ATP synthase subunit (ATPsynG), Drosophila melanogaster [Q9VKM3]

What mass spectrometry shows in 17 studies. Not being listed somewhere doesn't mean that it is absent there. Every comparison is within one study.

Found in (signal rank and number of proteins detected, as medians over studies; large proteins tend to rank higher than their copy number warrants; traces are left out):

* prepupa; rank 97 of 6900 (1 study)
* whole body; rank 130 of 4300 (2 studies, 35 to 230)
* larva; rank 160 of 5100 (2 studies, 33 to 290)
* head; rank 170 of 5300 (3 studies, 90 to 290)
* flight muscle; rank 110 of 2200 (1 study)
* midgut; rank 390 of 1400 (3 studies, 280 to 560)
* testis; rank 1100 of 5700 (1 study)

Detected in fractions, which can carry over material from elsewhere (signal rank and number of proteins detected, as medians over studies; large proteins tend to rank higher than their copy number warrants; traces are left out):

* Kc167 cells, nucleus; rank 130 of 3600 (1 study)
* brain, mitochondria; rank 220 of 2000 (1 study)
* L2-4 cells, membranes; rank 900 of 3900 (1 study)

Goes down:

* P. entomophila infection (16 h) vs uninfected, in dissected guts of adult female Drosophila melanogaster: 2.1x (n=5)
* salm knockdown vs wild type, in indirect flight muscles of adult Drosophila melanogaster: 4.7x (n=2)
* 0 h RPF vs -4 h RPF, in midguts of w1118 Drosophila melanogaster animals: 1.9x (n=4)

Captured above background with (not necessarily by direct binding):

* 5' triphosphate dsRNA vs 5' hydroxyl dsRNA, in nucleic acid affinity pull-downs from lysates of whole Drosophila melanogaster flies: 57x (n=3)

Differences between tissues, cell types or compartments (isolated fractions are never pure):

* jump muscle vs flight muscle, in Drosophila melanogaster: 22x lower (n=2)